uptA Undecaprenyl phosphate transporter A in Bacillus subtilis

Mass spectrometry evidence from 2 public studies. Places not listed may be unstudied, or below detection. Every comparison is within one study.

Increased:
ymcA deletion vs wild type, before heat shock — Bacillus subtilis cultures grown in LB medium at 37 °C — quantified only in ymcA 0 min (n=3)

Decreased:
20 h vs 8 h of biofilm growth — pellicle biofilm of Bacillus subtilis NCIB 3610 — quantified only in 8 h (n=3)
32 h vs 8 h of biofilm growth — pellicle biofilm of Bacillus subtilis NCIB 3610 — quantified only in 8 h (n=3)